F54F2.9 Uncharacterized protein F54F2.9, Caenorhabditis elegans

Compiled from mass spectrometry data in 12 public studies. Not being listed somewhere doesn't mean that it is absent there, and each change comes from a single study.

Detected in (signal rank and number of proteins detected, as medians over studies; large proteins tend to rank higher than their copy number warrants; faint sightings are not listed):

- young adult: #2100 of 5200 (2 studies, 780 to 3300)
- whole organism: #2800 of 5100 (3 studies, 2700 to 3500)
- whole body: #3100 of 5200 (5 studies, 2800 to 4300)
- L4 larva: #3400 of 6000 (1 study)
- whole animal: #3300 of 5500 (2 studies, 2900 to 3600)

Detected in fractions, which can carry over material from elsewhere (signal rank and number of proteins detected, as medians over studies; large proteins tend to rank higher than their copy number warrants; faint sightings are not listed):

- L4 larva, mitochondria: #1500 of 5900 (1 study)

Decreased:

- day 5 vs day 1 of adulthood, wild type [whole adult C. elegans worms]: 3.9x (n=4)
- day 15 vs day 1 of adulthood, wild type [whole adult C. elegans worms]: 3.6x (n=4)